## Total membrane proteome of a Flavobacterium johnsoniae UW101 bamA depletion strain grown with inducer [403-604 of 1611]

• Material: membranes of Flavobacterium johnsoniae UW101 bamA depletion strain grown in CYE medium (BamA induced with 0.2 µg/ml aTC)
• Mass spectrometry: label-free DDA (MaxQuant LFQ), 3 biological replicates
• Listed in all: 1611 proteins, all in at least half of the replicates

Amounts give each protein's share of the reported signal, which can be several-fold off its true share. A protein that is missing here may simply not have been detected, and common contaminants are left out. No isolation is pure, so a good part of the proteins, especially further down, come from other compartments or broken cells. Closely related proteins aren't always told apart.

Dialkylrecorsinol condensing enzyme DarA (darA) [A5FKX7]: 0.04%; Deoxyhypusine synthase (Fjoh_2810) [A5FG35]: 0.039%; Fumarate hydratase class I (Fjoh_0881) [A5FLK6]: 0.039%; WGR domain protein (Fjoh_4733) [A5FAP3]: 0.039%; Nitrogen-fixing NifU domain protein (Fjoh_1676) [A5FJB7]: 0.039%; Copper-exporting ATPase (Fjoh_2536) [A5FGV9]: 0.039%; Alpha-glycosyltransferase-like protein Glycosyltransferase family 4 (Fjoh_0338) [A5FN53]: 0.038%; 3-oxoacyl-[acyl-carrier-protein] synthase 2 (Fjoh_1138) [A5FKU8]: 0.038%; Tetratricopeptide TPR_2 repeat protein (Fjoh_2585) [A5FGQ1]: 0.038%; tRNA N6-adenosine threonylcarbamoyltransferase (tsaD) [A5FB27]: 0.038%; Peptidyl-prolyl cis-trans isomerase (Fjoh_2191) [A5FHU6]: 0.038%; Glyceraldehyde-3-phosphate dehydrogenase, type I (Fjoh_0228) [A5FNG0]: 0.038%; Hypothetical lipoprotein (Fjoh_1393) [A5FK44]: 0.038%; Threonine--tRNA ligase (thrS) [A5FP01]: 0.037%; N-acetylmuramoyl-L-alanine amidase (Fjoh_4944) [A5FA27]: 0.037%; beta-N-acetylhexosaminidase (Fjoh_4819) [A5FAE4]: 0.037%.
DNA mismatch repair protein MutS (mutS) [A5FJ63]: 0.037%; Elongation factor P (efp) [A5FFT9]: 0.037%; Membrane protein YfhO (Fjoh_2424) [A5FH64]: 0.037%; DUF2892 domain-containing protein (Fjoh_0101) [A5FNS2]: 0.037%; Nucleoside diphosphate kinase (ndk) [A5F9Z6]: 0.037%; Carboxyl-terminal processing peptidase-1 (Fjoh_1430) [A5FK03]: 0.037%; Lipid A biosynthesis acyltransferase (Fjoh_4503) [A5FBC6]: 0.037%; DegT/DnrJ/EryC1/StrS aminotransferase (Fjoh_1727) [A5FJ51]: 0.037%; ABC transporter related (Fjoh_0450) [A5FMT5]: 0.037%; L-threonylcarbamoyladenylate synthase (Fjoh_2512) [A5FGX4]: 0.036%; Aspartate--tRNA ligase (aspS) [A5FKJ2]: 0.036%; Glutamate dehydrogenase (Fjoh_0709) [A5FM17]: 0.036%; Nucleoid-associated protein (Fjoh_4924) [A5FA46]: 0.036%; NADH-quinone oxidoreductase subunit B (nuoB) [A5FKI9]: 0.036%; DUF4258 domain-containing protein (Fjoh_2910) [A5FFS9]: 0.036%; Electron transport protein SCO1/SenC (Fjoh_0960) [A5FLC9]: 0.036%.
Hypothetical lipoprotein (Fjoh_2288) [A5FHJ9]: 0.036%; TPM domain-containing protein (Fjoh_1889) [A5FIP4]: 0.036%; Cytokinin riboside 5-monophosphate phosphoribohydrolase (Fjoh_4510) [A5FBB5]: 0.036%; RemB (remB) [A5FJC9]: 0.036%; Methyltransferase (Fjoh_0447) [A5FMT2]: 0.035%; RagB/SusD domain protein (Fjoh_1406) [A5FK32]: 0.035%; BatE-like protein (Fjoh_0723) [A5FM15]: 0.035%; BatD-like protein (Fjoh_0722) [A5FM14]: 0.035%; LPS export ABC transporter periplasmic protein LptC (Fjoh_1413) [A5FK28]: 0.035%; GDSL-like Lipase/Acylhydrolase family protein (Fjoh_0247) [A5FND3]: 0.035%; Transcriptional regulator, LysR family (Fjoh_4767) [A5FAK2]: 0.035%; Hypothetical lipoprotein (Fjoh_0050) [A5FNX9]: 0.035%; Anti-sigma factor (Fjoh_2946) [A5FFQ0]: 0.035%; TonB-dependent receptor (Fjoh_3901) [A5FD15]: 0.034%; DNA topoisomerase (ATP-hydrolyzing) (Fjoh_2475) [A5FH14]: 0.034%; Metallophosphoesterase (Fjoh_1623) [A5FJG5]: 0.034%.
Peptide chain release factor 1 (prfA) [A5FHI8]: 0.034%; Multi antimicrobial extrusion protein MatE (Fjoh_1062) [A5FL21]: 0.034%; Ferredoxin--NADP reductase (Fjoh_1507) [A5FJT9]: 0.034%; 4-hydroxyphenylpyruvate dioxygenase (Fjoh_0729) [A5FM06]: 0.034%; Candidate alpha-glycosyltransferase Glycosyltransferase family 4 (Fjoh_0340) [A5FN35]: 0.034%; Phospholipid/glycerol acyltransferase (Fjoh_0969) [A5FLB1]: 0.034%; Serine--tRNA ligase (Fjoh_0847) [A5FLP7]: 0.034%; 8-amino-7-oxononanoate synthase (Fjoh_2419) [A5FH75]: 0.033%; DUF4369 domain-containing protein (Fjoh_3728) [A5FDH7]: 0.033%; Cytochrome bd ubiquinol oxidase, subunit I (Fjoh_4879) [A5FA90]: 0.033%; Outer membrane efflux protein (Fjoh_2733) [A5FGB1]: 0.033%; FeS assembly ATPase SufC (Fjoh_1182) [A5FKQ6]: 0.033%; Phosphodiesterase (Fjoh_0351) [A5FN29]: 0.033%; Hypothetical lipoprotein (Fjoh_1847) [A5FIT9]: 0.033%; Cell shape-determining protein MreC (Fjoh_1457) [A5FJX7]: 0.033%; GTP cyclohydrolase (Fjoh_2421) [A5FH77]: 0.033%.
Hypothetical lipoprotein (Fjoh_2151) [A5FHZ5]: 0.033%; Phosphate transporter (Fjoh_2578) [A5FGR2]: 0.033%; Transcriptional regulator, LacI family (Fjoh_1615) [A5FJH4]: 0.033%; Uncharacterized conserved protein UCP016719 (Fjoh_4816) [A5FAF7]: 0.033%; LemA family protein (Fjoh_2124) [A5FI19]: 0.032%; RNA polymerase sigma factor (Fjoh_2945) [A5FFP9]: 0.032%; ABC transporter related (Fjoh_1860) [A5FIR9]: 0.032%; Uncharacterized protein (Fjoh_0344) [A5FN39]: 0.032%; ABC transporter related (Fjoh_1895) [A5FIN6]: 0.032%; Hypothetical lipoprotein (Fjoh_2891) [A5FFW4]: 0.032%; MotA/TolQ/ExbB proton channel (Fjoh_0460) [A5FMS7]: 0.032%; DUF4105 domain-containing protein (Fjoh_0289) [A5FN95]: 0.032%; RNA methyltransferase, TrmH family, group 3 (Fjoh_0406) [A5FMX4]: 0.032%; Phosphatidylserine decarboxylase related protein (Fjoh_2597) [A5FGP8]: 0.032%; Sodium/hydrogen exchanger (Fjoh_4708) [A5FAS1]: 0.032%; Secretion protein HlyD family protein (Fjoh_4903) [A5FA65]: 0.032%.
RagB/SusD domain protein (Fjoh_4558) [A5FB66]: 0.032%; Outer membrane efflux protein (Fjoh_1671) [A5FJB2]: 0.031%; Delta-aminolevulinic acid dehydratase (Fjoh_0957) [A5FLC6]: 0.031%; UspA domain protein (Fjoh_2708) [A5FGE1]: 0.031%; Hypothetical lipoprotein (Fjoh_1201) [A5FKP3]: 0.031%; D-methionine transport system permease protein MetI (Fjoh_3985) [A5FCT0]: 0.031%; Tetratricopeptide repeat protein (Fjoh_2866) [A5FFY9]: 0.031%; peptidylprolyl isomerase (Fjoh_2367) [A5FHB9]: 0.031%; Chain length determinant protein (Fjoh_1029) [A5FL56]: 0.031%; Peptidase family M28 (Fjoh_0871) [A5FLL2]: 0.031%; ribonucleoside-diphosphate reductase (Fjoh_0522) [A5FMM1]: 0.031%; Zn-dependent hydrolase of the beta-lactamase fold-like protein (Fjoh_4699) [A5FAR2]: 0.031%; Bacterial translation initiation factor 3 (BIF-3) (Fjoh_0025) [A5FP02]: 0.031%; 3-deoxy-8-phosphooctulonate synthase (Fjoh_3513) [A5FE37]: 0.031%; Hydrolase (Fjoh_2443) [A5FH41]: 0.03%; Aldehyde dehydrogenase (Fjoh_2967) [A5FFM7]: 0.03%.
3-deoxy-D-manno-octulosonic acid transferase (Fjoh_1726) [A5FJ66]: 0.03%; Peptidase S45, penicillin amidase (Fjoh_0502) [A5FMN7]: 0.03%; Hypothetical lipoprotein (Fjoh_0663) [A5FM71]: 0.03%; RNP-1 like RNA-binding protein (Fjoh_1303) [A5FKE1]: 0.03%; S-adenosylmethionine:tRNA ribosyltransferase-isomerase (queA) [A5FMM5]: 0.03%; DEAD/DEAH box helicase domain protein (Fjoh_4573) [A5FB52]: 0.03%; Phosphate acetyltransferase (Fjoh_3529) [A5FE25]: 0.03%; Acyl-CoA dehydrogenase domain protein (Fjoh_0455) [A5FMS2]: 0.03%; YaiO family beta-barrel domain-containing protein (Fjoh_3923) [A5FCY8]: 0.03%; histidine kinase (Fjoh_3354) [A5FEK4]: 0.03%; Aspartate kinase (Fjoh_1494) [A5FJU6]: 0.03%; DNA-directed DNA polymerase (Fjoh_1310) [A5FKC9]: 0.03%; DEAD/DEAH box helicase domain protein (Fjoh_2613) [A5FGM8]: 0.029%; DUF808 domain-containing protein (Fjoh_3419) [A5FEC8]: 0.029%; Ribosome maturation factor RimP (rimP) [A5FJF7]: 0.029%; Large ribosomal subunit protein uL10 (rplJ) [A5FIJ1]: 0.029%.
Candidate beta-glycosyltransferase Glycosyltransferase family 2 (Fjoh_2521) [A5FGW4]: 0.029%; DNA mismatch repair protein MutS domain protein (Fjoh_2709) [A5FGE2]: 0.029%; Metallophosphoesterase (Fjoh_0595) [A5FME0]: 0.029%; GldA (gldA) [A5FJR5]: 0.029%; 6-phosphogluconate dehydrogenase, decarboxylating (Fjoh_4799) [A5FAH3]: 0.029%; Ferrous iron transport protein B (Fjoh_0962) [A5FLB8]: 0.029%; ABC transporter related (Fjoh_4932) [A5FA38]: 0.029%; Candidate murein polymerase Glycosyltransferase family 51 (Fjoh_0829) [A5FLR4]: 0.029%; Hemolysin (Fjoh_0419) [A5FMX1]: 0.029%; ABC transporter related (Fjoh_2454) [A5FH35]: 0.029%; AsmA family protein (Fjoh_1548) [A5FJN3]: 0.029%; Peptidoglycan glycosyltransferase (Fjoh_1805) [A5FIX8]: 0.028%; ABC transporter related, ATPase component (Fjoh_1096) [A5FKZ0]: 0.028%; DUF3127 domain-containing protein (Fjoh_1594) [A5FJI5]: 0.028%; Transcriptional regulator, AsnC family (Fjoh_2805) [A5FG46]: 0.028%; Nucleotidyl transferase (Fjoh_0349) [A5FN27]: 0.028%.
Helicase HerA-like C-terminal domain-containing protein (Fjoh_0494) [A5FMP5]: 0.028%; GTPase HflX (hflX) [A5FKR3]: 0.028%; RNA binding S1 domain protein (Fjoh_1021) [A5FL63]: 0.028%; DNA uptake lipoprotein-like protein (Fjoh_3469) [A5FE81]: 0.028%; Hypothetical lipoprotein (Fjoh_1407) [A5FK33]: 0.028%; Chromosome segregation protein (Fjoh_2587) [A5FGQ3]: 0.028%; PSP1 domain protein (Fjoh_0891) [A5FLK0]: 0.027%; Metallophosphoesterase (Fjoh_4929) [A5FA43]: 0.027%; Major facilitator superfamily MFS_1 (Fjoh_1261) [A5FKH0]: 0.027%; Aconitate hydratase A (Fjoh_1952) [A5FII8]: 0.027%; Uroporphyrinogen-III synthase (Fjoh_0556) [A5FMI7]: 0.027%; ABC-type Na+ efflux pump permease component-like protein (Fjoh_5048) [A5F9S1]: 0.027%; Peptidyl-prolyl cis-trans isomerase (gldI) [A5FHC1]: 0.027%; Malonyl CoA-acyl carrier protein transacylase (Fjoh_1730) [A5FJ54]: 0.027%; Outer membrane chaperone Skp (OmpH) (Fjoh_1689) [A5FJA2]: 0.027%; Uncharacterized protein (Fjoh_1439) [A5FJZ9]: 0.027%.
Outer membrane efflux protein (Fjoh_2941) [A5FFR0]: 0.027%; Peptidoglycan peptidase (Fjoh_3515) [A5FE39]: 0.027%; Transcription termination factor-like protein (Fjoh_2202) [A5FHT9]: 0.026%; Acyl-(Acyl-carrier-protein)--UDP-N-acetylglucosamine O-acyltransferase (Fjoh_2902) [A5FFU0]: 0.026%; S-adenosylmethionine synthase (metK) [A5FJU1]: 0.026%; Nucleotidyl transferase (Fjoh_0347) [A5FN42]: 0.026%; ABC transporter related (Fjoh_2622) [A5FGL8]: 0.026%; Alanine--tRNA ligase (alaS) [A5FIP9]: 0.026%; Na+/solute symporter (Fjoh_4818) [A5FAF9]: 0.026%; TonB-dependent receptor, plug (Fjoh_1438) [A5FJZ8]: 0.026%; Alpha-2-macroglobulin domain protein (Fjoh_1529) [A5FJR3]: 0.026%; AAA ATPase (Fjoh_4877) [A5FA88]: 0.026%; S1 motif domain-containing protein (Fjoh_2783) [A5FG69]: 0.026%; Potassium-transporting ATPase KdpC subunit (kdpC) [A5FIF7]: 0.026%; Branched-chain-amino-acid aminotransferase (Fjoh_4770) [A5FAK5]: 0.026%; Aminoacyl-histidine dipeptidase (Fjoh_2400) [A5FH86]: 0.026%.
GCN5-related N-acetyltransferase (Fjoh_2015) [A5FIB9]: 0.026%; Uncharacterized protein (Fjoh_4367) [A5FBP1]: 0.026%; Aspartate-semialdehyde dehydrogenase (asd) [A5FKA9]: 0.026%; FeS assembly protein SufB (Fjoh_1184) [A5FKQ8]: 0.025%; Beta-lactamase (Fjoh_4788) [A5FAH8]: 0.025%; Methyltransferase FkbM family (Fjoh_0324) [A5FN58]: 0.025%; Hypothetical lipoprotein (Fjoh_2832) [A5FG07]: 0.025%; Beta-lactamase domain protein (Fjoh_4881) [A5FA92]: 0.025%; DNA polymerase III subunit gamma/tau (dnaX) [A5FB95]: 0.025%; Phosphoglycerate kinase (pgk) [A1E5U7]: 0.025%; Deoxynucleoside kinase (Fjoh_1482) [A5FJV2]: 0.025%; Thioredoxin family protein (Fjoh_0571) [A5FMG8]: 0.025%; Acriflavin resistance protein (Fjoh_2940) [A5FFQ9]: 0.025%; Aminotransferase, class V (Fjoh_2795) [A5FG50]: 0.025%; Zinc finger, SWIM domain protein (Fjoh_4732) [A5FAP2]: 0.025%; Efflux transporter, RND family, MFP subunit (Fjoh_3345) [A5FEL1]: 0.025%.
5-Nucleotidase domain protein (Fjoh_3472) [A5FE84]: 0.025%; Hypothetical lipoprotein (Fjoh_2799) [A5FG54]: 0.025%; Sodium/hydrogen exchanger (Fjoh_5016) [A5F9V8]: 0.025%; MG2 domain-containing protein (Fjoh_1434) [A5FK07]: 0.024%; Peptidase (Fjoh_1097) [A5FKZ1]: 0.024%; Glycosyl hydrolase-like 10 domain-containing protein (Fjoh_4809) [A5FAG6]: 0.024%; ATPase associated with various cellular activities, AAA_3 (Fjoh_1950) [A5FII6]: 0.024%; ribonucleoside-diphosphate reductase (Fjoh_4066) [A5FCJ5]: 0.024%; RagB/SusD domain protein (Fjoh_2712) [A5FGD1]: 0.024%; Uncharacterized protein (Fjoh_0984) [A5FL98]: 0.024%; DEAD/DEAH box helicase domain protein (Fjoh_2452) [A5FH33]: 0.024%; Uncharacterized protein (Fjoh_2543) [A5FGU7]: 0.024%; Peptidase subfamily M23B-like protein (Fjoh_0732) [A5FM09]: 0.024%; Aldose 1-epimerase (Fjoh_1122) [A5FKW4]: 0.024%; Candidate beta-glycosyltransferase Glycosyltransferase family 2 (Fjoh_0448) [A5FMT3]: 0.024%; Exodeoxyribonuclease III Xth (Fjoh_0832) [A5FLQ0]: 0.024%.
Cytosine-specific methyltransferase (Fjoh_0652) [A5FM76]: 0.024%; Iron-containing alcohol dehydrogenase (Fjoh_0760) [A5FLW9]: 0.024%; Guanylate kinase (gmk) [A5FLY8]: 0.024%; Cystathionine beta-synthase (Fjoh_1927) [A5FIK4]: 0.024%; GTPase Der (der) [A5FIR0]: 0.024%; PepSY-associated TM helix domain protein (Fjoh_1252) [A5FKH8]: 0.024%; UDP-N-acetylglucosamine 1-carboxyvinyltransferase (murA) [A5FNP8]: 0.024%; Peptidase family M1, membrane alanine aminopeptidase (Fjoh_1191) [A5FKP8]: 0.024%; Amino acid permease-associated region (Fjoh_2130) [A5FI07]: 0.024%; Ferritin (Fjoh_0866) [A5FLM1]: 0.024%.